Mus musculus Malsu1 (Mitochondrial assembly of ribosomal large subunit protein 1) [Q9CWV0]

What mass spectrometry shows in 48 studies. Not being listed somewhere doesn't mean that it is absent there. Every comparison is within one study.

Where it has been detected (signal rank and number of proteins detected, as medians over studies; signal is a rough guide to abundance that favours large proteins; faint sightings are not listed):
- hepatoma cells; rank 1800 of 8600 (1 study)
- cardiomyocytes; rank 2400 of 5500 (1 study)
- spinal cord stem cell cultures; rank 3200 of 7700 (1 study)
- intestinal epithelial cells; rank 3300 of 7300 (1 study)
- immortalized bone marrow-derived macrophages; rank 2700 of 4900 (1 study)
- KP-1 cells; rank 2400 of 3600 (1 study)
- Hepa 1-6 cells; rank 2900 of 4500 (1 study)
- Neuro-2a cells; rank 3700 of 7200 (2 studies, 3400 to 4000)
- soleus muscle; rank 3000 of 4800 (1 study)
- primary myoblasts; rank 3500 of 6000 (1 study)
- astrocytes; rank 3600 of 6200 (1 study)
- NSC-34 cells; rank 3800 of 6300 (1 study)
- NIH-3T3 cells; rank 4000 of 6800 (2 studies, 3900 to 4100)
- hematopoietic progenitor cells; rank 4000 of 6600 (1 study)
- CD8+ T cells; rank 4300 of 7800 (2 studies, 3700 to 4900)
- colon epithelium (Mus musculus with Citrobacter rodentium); rank 3900 of 6300 (1 study)
- IMG microglial cells; rank 4400 of 7700 (2 studies, 4000 to 4700)
- brown adipose tissue; rank 3900 of 6000 (2 studies, 3600 to 4200)
- mIMCD3 cells; rank 3700 of 5400 (1 study)
- pancreatic cancer cells; rank 4300 of 7100 (1 study)
- kidney; rank 3900 of 5700 (1 study)
- embryonic stem cells; rank 4300 of 6400 (5 studies, 1900 to 4800)
- neuroblastoma tumor; rank 4900 of 8200 (2 studies, 3600 to 6200)
- striatum; rank 4800 of 7800 (1 study)
- N9 microglia; rank 4400 of 6300 (1 study)
- posterior presomitic mesoderm; rank 5400 of 7800 (1 study)
- spleen; rank 5700 of 8300 (1 study)

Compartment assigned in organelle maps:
- mitochondrion; E14TG2a cells

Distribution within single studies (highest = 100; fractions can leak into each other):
- fractions of 4T1 cells: motile vesicles 100, blebbisomes 68, 2800 g pellet 15, large extracellular vesicles 5, down to small extracellular vesicles 3

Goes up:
- splenic CD23+ B cells from mice, purified and stimulated in vitro; TLR9 ligand added vs none, in Rock1 knockout B cells stimulated with anti-IgM and anti-CD40: 1.5× (n=4)
- primary CD4+ T cells from mice transduced with an empty vector; CD3/CD28 activation for 24 h vs non-stimulated, empty vector: 2× (n=4)
- primary CD4+ T cells from mice transduced with an empty vector; CD3/CD28 activation for 48 h vs non-stimulated, empty vector: 2.4× (n=4)
- CD8+ T cells from wild-type mice; CD3/CD28 stimulation for 48 h vs not stimulated, Foxk1 knockout: 2× (n=4)
- EpCAM+ colonic epithelial cells sorted from distal colon of C57BL/6 mice; CRM12 C. rodentium-attached cells (6 dpi) vs uninfected: 1.3× (n=3)
- mouse embryonic fibroblasts and early iPSC colonies during reprogramming with Yamanaka factors; day 3 vs day 0 of reprogramming, CYLD-deficient: 1.6× (n=3)
- Percoll-purified mitochondria from hearts of mice; Lrpprc knockout vs control at 7 weeks of age: 2× (n=4)
- intestinal epithelial cells isolated from the colon of mice; wild-type Citrobacter rodentium infection vs uninfected: 1.5× (n=2)
- kidney of C57BL/6J mice; 4 weeks vs 1 week of age: 2.2× (n=10)
- liver of mice; liver-specific Lonp1 knockout vs wild type: 6.2× (n=3)
- liver of male C57BL/6J mice; cold (5 °C) vs thermoneutral (30 °C), 3 weeks: 1.7× (n=8)
- cultured primary mouse mast cells; IL-4 vs untreated: 1.6× (n=4)
- cultured primary mouse mast cells; IL-4 and IL-33 vs untreated: 1.7× (n=4)
- subcutaneous white adipose tissue of male C57BL/6J mice; cold (5 °C) vs thermoneutral (30 °C), 3 weeks: 1.8× (n=5)

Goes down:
- primary CD4+ T cells from mice transduced with a Foxk1 vector vs primary CD4+ T cells from mice transduced with an empty vector; FOXK1 overexpression vs empty vector, both activated with CD3/CD28 for 48 h: 1.8× (n=4)
- EpCAM+ colonic epithelial cells sorted from distal colon of C57BL/6 mice; C. rodentium-attached vs non-attached cells, CRM12 infection at 6 dpi: 1.4× (n=3)
- in vitro activated cytotoxic T lymphocytes from mouse, maintained in IL-2; Usp30 knockout vs wild type, both restimulated with anti-CD3 for 4.5 h: quantified only in WT TCR 4.5 h (n=4)
- immortalized adult-derived mouse microglial (IMG) cells; LPS (24 h) vs untreated, in wild type cells: 1.5× (n=3)
- primary hepatocytes isolated from liver of adult male C57BL/6NTac mice and 2D-cultured vs liver of adult male C57BL/6NTac mice; 24 h 2D culture of primary hepatocytes vs whole liver: 1.6× (n=8)
- spleen of C57BL/6J mice; 4 weeks vs 1 week of age: 1.7× (n=10)

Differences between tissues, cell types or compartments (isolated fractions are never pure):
- extracellular vesicles from mouse 4T1 breast cancer cells; MoVes vs small EVs: 34× higher (n=3)
- extracellular vesicles from mouse 4T1 breast cancer cells; MoVes vs large EVs: 17× higher (n=3)